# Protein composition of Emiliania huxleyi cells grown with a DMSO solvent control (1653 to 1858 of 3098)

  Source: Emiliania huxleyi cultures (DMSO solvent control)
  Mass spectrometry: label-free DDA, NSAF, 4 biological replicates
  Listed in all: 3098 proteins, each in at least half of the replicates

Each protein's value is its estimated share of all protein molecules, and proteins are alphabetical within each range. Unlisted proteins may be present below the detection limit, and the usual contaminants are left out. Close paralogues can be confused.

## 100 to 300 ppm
Gene name	Description
A0A0D3I5T0	Acetyl-CoA dehydrogenase-like C-terminal domain-containing protein
A0A0D3IB18	B12-binding domain-containing protein
A0A0D3JPS7	monogalactosyldiacylglycerol synthase
A0A0D3JX14	Peptidase S53 domain-containing protein
AP2S	AP complex subunit sigma
Arf5-2	ADP-ribosylation factor
COPZ1-1	COPZ1, zeta subunit of the coatomer
EMIHUDRAFT_100529	Cation/H+ exchanger transmembrane domain-containing protein
EMIHUDRAFT_100546	Uncharacterized protein
EMIHUDRAFT_102665	Uncharacterized protein
EMIHUDRAFT_104089	WW domain-containing protein
EMIHUDRAFT_108739	SAM domain-containing protein
EMIHUDRAFT_109702	J domain-containing protein
EMIHUDRAFT_110892	Rhodanese domain-containing protein
EMIHUDRAFT_113033	Uncharacterized protein
EMIHUDRAFT_114012	Uncharacterized protein
EMIHUDRAFT_115332	SAM domain-containing protein
EMIHUDRAFT_115562	Clp R domain-containing protein
EMIHUDRAFT_118695	Proteasome endopeptidase complex
EMIHUDRAFT_121228	ABC transporter domain-containing protein
EMIHUDRAFT_122012	2-C-methyl-D-erythritol 2,4-cyclodiphosphate synthase
EMIHUDRAFT_122925	Uncharacterized protein
EMIHUDRAFT_197288	Uncharacterized protein
EMIHUDRAFT_200140	PCI domain-containing protein
EMIHUDRAFT_205041	Uncharacterized protein
EMIHUDRAFT_208289	Uncharacterized protein
EMIHUDRAFT_208544	Uncharacterized protein
EMIHUDRAFT_209469	Extracellular solute-binding protein
EMIHUDRAFT_211059	WW domain-containing protein
EMIHUDRAFT_213584	Uncharacterized protein
EMIHUDRAFT_214671	Heat shock protein Hsp70
EMIHUDRAFT_217317	Glycerol-3-phosphate dehydrogenase
EMIHUDRAFT_217561	Thioesterase domain-containing protein
EMIHUDRAFT_220761	Uncharacterized protein
EMIHUDRAFT_221598	Large ribosomal subunit protein eL24-related N-terminal domain-containing protein
EMIHUDRAFT_222074	Uncharacterized protein
EMIHUDRAFT_223561	Uncharacterized protein
EMIHUDRAFT_224951	K Homology domain-containing protein
EMIHUDRAFT_226502	PCI domain-containing protein
EMIHUDRAFT_227731	Inorganic phosphate transporter
EMIHUDRAFT_227845	Uncharacterized protein
EMIHUDRAFT_229183	CSD domain-containing protein
EMIHUDRAFT_229773	Uncharacterized protein
EMIHUDRAFT_230884	CCHC-type domain-containing protein
EMIHUDRAFT_231682	Dihydrodipicolinate synthase family protein
EMIHUDRAFT_232647	Translocation protein SEC63
EMIHUDRAFT_239467	Uncharacterized protein
EMIHUDRAFT_239530	Endoplasmic reticulum vesicle transporter C-terminal domain-containing protein
EMIHUDRAFT_239668	UDP-galactopyranose mutase C-terminal domain-containing protein
EMIHUDRAFT_240419	glutamine--tRNA ligase
EMIHUDRAFT_240471	Srp40 C-terminal domain-containing protein
EMIHUDRAFT_242945	Uncharacterized protein
EMIHUDRAFT_249152	U2A'/phosphoprotein 32 family A C-terminal domain-containing protein
EMIHUDRAFT_253304	3-beta hydroxysteroid dehydrogenase/isomerase domain-containing protein
EMIHUDRAFT_253497	Uncharacterized protein
EMIHUDRAFT_258526	Fatty acid desaturase domain-containing protein
EMIHUDRAFT_258834	Uncharacterized protein
EMIHUDRAFT_309902	Fatty acid desaturase domain-containing protein
EMIHUDRAFT_310517	Uncharacterized protein
EMIHUDRAFT_316755	RRM domain-containing protein
EMIHUDRAFT_317967	Ubiquitin-like domain-containing protein
EMIHUDRAFT_351216	Clathrin light chain
EMIHUDRAFT_352051	Putative cytochrome c
EMIHUDRAFT_357810	Matrin-type domain-containing protein
EMIHUDRAFT_359311	Plastid lipid-associated protein/fibrillin conserved domain-containing protein
EMIHUDRAFT_359368	Uncharacterized protein
EMIHUDRAFT_360999	ATP-dependent Clp protease proteolytic subunit
EMIHUDRAFT_367313	CRAL-TRIO domain-containing protein
EMIHUDRAFT_367498	Short chain dehydrogenase
EMIHUDRAFT_369674	Elongation of fatty acids protein
EMIHUDRAFT_370191	EF-hand domain-containing protein
EMIHUDRAFT_370997	ATP-dependent Clp protease proteolytic subunit
EMIHUDRAFT_371080	Uncharacterized protein
EMIHUDRAFT_371798	PsbP C-terminal domain-containing protein
EMIHUDRAFT_41396	Poly [ADP-ribose] polymerase
EMIHUDRAFT_414461	Formaldehyde dehydrogenase/S-formylglutathione hydrolase
EMIHUDRAFT_414681	Chloroplast beta-keto acyl reductase
EMIHUDRAFT_416101	UBC core domain-containing protein
EMIHUDRAFT_416679	Autophagy-related protein
EMIHUDRAFT_417313	Ornithine aminotransferase
EMIHUDRAFT_417393	Cysteine desulfurase NFS1
EMIHUDRAFT_418536	Clp R domain-containing protein
EMIHUDRAFT_420857	Rubredoxin-like domain-containing protein
EMIHUDRAFT_421791	Amidophosphoribosyltransferase
EMIHUDRAFT_422055	Surfeit locus protein 4
EMIHUDRAFT_422633	Calnexin
EMIHUDRAFT_424494	50S ribosomal protein L32, chloroplastic
EMIHUDRAFT_425843	Oligopeptidase A
EMIHUDRAFT_427003	Myo-inositol 2-dehydrogenase
EMIHUDRAFT_427188	S1 motif domain-containing protein
EMIHUDRAFT_427966	Peptidase S9 prolyl oligopeptidase catalytic domain-containing protein
EMIHUDRAFT_428593	Serine/threonine-protein phosphatase
EMIHUDRAFT_428828	Myosin motor domain-containing protein
EMIHUDRAFT_429362	NAD(P)-binding domain-containing protein
EMIHUDRAFT_432247	SHSP domain-containing protein
EMIHUDRAFT_432474	Phosphoglycerate mutase
EMIHUDRAFT_432551	EF-hand domain-containing protein
EMIHUDRAFT_432935	U6 snRNA-associated Sm-like protein LSm1
EMIHUDRAFT_433781	Peptidyl-prolyl cis-trans isomerase
EMIHUDRAFT_434150	Putative L-ascorbate peroxidase
EMIHUDRAFT_434219	PPIase cyclophilin-type domain-containing protein
EMIHUDRAFT_434421	Uncharacterized protein
EMIHUDRAFT_434940	Uncharacterized protein
EMIHUDRAFT_435327	PPM-type phosphatase domain-containing protein
EMIHUDRAFT_435363	Uncharacterized protein
EMIHUDRAFT_435578	Uncharacterized protein
EMIHUDRAFT_435829	Acyl carrier protein
EMIHUDRAFT_435893	Uncharacterized protein
EMIHUDRAFT_435990	Light harvesting protein
EMIHUDRAFT_436392	RNA polymerase Rpb4/RPC9 core domain-containing protein
EMIHUDRAFT_437003	Mitochondrial pyruvate carrier
EMIHUDRAFT_437446	Uncharacterized protein
EMIHUDRAFT_437491	N-acetylneuraminate lyase
EMIHUDRAFT_437817	Uncharacterized protein
EMIHUDRAFT_438664	PARP-type domain-containing protein
EMIHUDRAFT_439540	Inosine triphosphate pyrophosphatase
EMIHUDRAFT_439824	SHSP domain-containing protein
EMIHUDRAFT_441654	ATP-dependent (S)-NAD(P)H-hydrate dehydratase
EMIHUDRAFT_442828	Electron transfer flavoprotein-ubiquinone oxidoreductase
EMIHUDRAFT_443989	Phosphoglycerate mutase
EMIHUDRAFT_444084	Fatty acid desaturase domain-containing protein
EMIHUDRAFT_444211	Uncharacterized protein
EMIHUDRAFT_445073	Uncharacterized protein
EMIHUDRAFT_445221	Uncharacterized protein
EMIHUDRAFT_445914	Glycoside hydrolase family 5 domain-containing protein
EMIHUDRAFT_446457	Uncharacterized protein
EMIHUDRAFT_446770	Uncharacterized protein
EMIHUDRAFT_447165	HTH cro/C1-type domain-containing protein
EMIHUDRAFT_447448	Uncharacterized protein
EMIHUDRAFT_448346	Heat shock protein 90
EMIHUDRAFT_448569	Lsm14-like N-terminal domain-containing protein
EMIHUDRAFT_449943	Guanylate kinase-like domain-containing protein
EMIHUDRAFT_450554	3-deoxy-7-phosphoheptulonate synthase
EMIHUDRAFT_450612	Uncharacterized protein
EMIHUDRAFT_451667	Uncharacterized protein
EMIHUDRAFT_451880	50S ribosomal protein L7/L12
EMIHUDRAFT_451950	Trans-2-enoyl-CoA reductase
EMIHUDRAFT_451987	PPM-type phosphatase domain-containing protein
EMIHUDRAFT_452284	5'-nucleotidase
EMIHUDRAFT_452523	Peptidase M14 domain-containing protein
EMIHUDRAFT_452928	Cyclic nucleotide-binding domain-containing protein
EMIHUDRAFT_453147	Histone deacetylase
EMIHUDRAFT_453732	Uncharacterized protein
EMIHUDRAFT_454319	Glucokinase
EMIHUDRAFT_454508	YchJ-like middle NTF2-like domain-containing protein
EMIHUDRAFT_454943	Uncharacterized protein
EMIHUDRAFT_45524	3-hydroxyacyl-CoA dehydrogenase NAD binding domain-containing protein
EMIHUDRAFT_455603	glycerol-3-phosphate dehydrogenase
EMIHUDRAFT_456489	Protein transport protein SEC23
EMIHUDRAFT_456568	Peptidase S49 domain-containing protein
EMIHUDRAFT_457106	ABC1 atypical kinase-like domain-containing protein
EMIHUDRAFT_457623	RING-type domain-containing protein
EMIHUDRAFT_457672	Putative aminotransferase
EMIHUDRAFT_45905	Thioredoxin domain-containing protein
EMIHUDRAFT_460522	Uncharacterized protein
EMIHUDRAFT_460773	Uncharacterized protein
EMIHUDRAFT_461078	CobW C-terminal domain-containing protein
EMIHUDRAFT_461575	Uncharacterized protein
EMIHUDRAFT_462184	TATA-binding protein interacting (TIP20) domain-containing protein
EMIHUDRAFT_462411	C3H1-type domain-containing protein
EMIHUDRAFT_462569	Alanine--tRNA ligase
EMIHUDRAFT_463419	Uncharacterized protein
EMIHUDRAFT_463594	Transcriptional regulator
EMIHUDRAFT_463715	Uncharacterized protein
EMIHUDRAFT_463792	Eukaryotic translation initiation factor 3 subunit L
EMIHUDRAFT_464163	ER membrane protein complex subunit 1
EMIHUDRAFT_464234	Nicotinamide phosphoribosyltransferase
EMIHUDRAFT_464243	Putative Serine/threonine-protein kinase
EMIHUDRAFT_465136	NOT2/NOT3/NOT5 C-terminal domain-containing protein
EMIHUDRAFT_465535	50S ribosomal protein L10
EMIHUDRAFT_466634	Uncharacterized protein
EMIHUDRAFT_467087	Beta-catenin-like protein 1 N-terminal domain-containing protein
EMIHUDRAFT_467137	AMP nucleosidase
EMIHUDRAFT_468029	Transmembrane 9 superfamily member
EMIHUDRAFT_468481	26S proteasome regulatory subunit Rpn7 N-terminal domain-containing protein
EMIHUDRAFT_468829	Amino acid transporter transmembrane domain-containing protein
EMIHUDRAFT_469625	Uncharacterized protein
EMIHUDRAFT_469671	Uncharacterized protein
EMIHUDRAFT_469724	isoleucine--tRNA ligase
EMIHUDRAFT_469801	Long chain acyl-CoA synthetase
EMIHUDRAFT_470577	Uncharacterized protein
EMIHUDRAFT_47430	Histone deacetylase complex subunit SAP18
EMIHUDRAFT_48780	Peptidyl-prolyl cis-trans isomerase
EMIHUDRAFT_55608	Uncharacterized protein
EMIHUDRAFT_58004	Peptidylprolyl isomerase
EMIHUDRAFT_61580	Thioredoxin domain-containing protein
EMIHUDRAFT_61710	Pyrroline-5-carboxylate reductase
EMIHUDRAFT_62211	DNA-directed RNA polymerase subunit
EMIHUDRAFT_62306	Uncharacterized protein
EMIHUDRAFT_63125	Cysteine synthase
EMIHUDRAFT_63582	Uncharacterized protein
EMIHUDRAFT_63987	Glutathione reductase
EMIHUDRAFT_64970	Nascent polypeptide-associated complex subunit alpha-like UBA domain-containing protein
EMIHUDRAFT_66707	type I protein arginine methyltransferase
EMIHUDRAFT_66757	Mitochondrial polypeptide chain release factor
EMIHUDRAFT_68570	tyrosine--tRNA ligase
EMIHUDRAFT_68651	Squalene synthase
EMIHUDRAFT_74645	Thioredoxin
EMIHUDRAFT_74870	Protoporphyrinogen oxidase
EMIHUDRAFT_75659	Nop domain-containing protein
EMIHUDRAFT_98076	Redoxin domain-containing protein
PDK1	Putative pyruvate dehydrogenase kinase
PGM_PMM	phosphoglucomutase (alpha-D-glucose-1,6-bisphosphate-dependent)
rpl16	Large ribosomal subunit protein uL16c
rps12	Small ribosomal subunit protein uS12c
SEC31	Secretory protein 31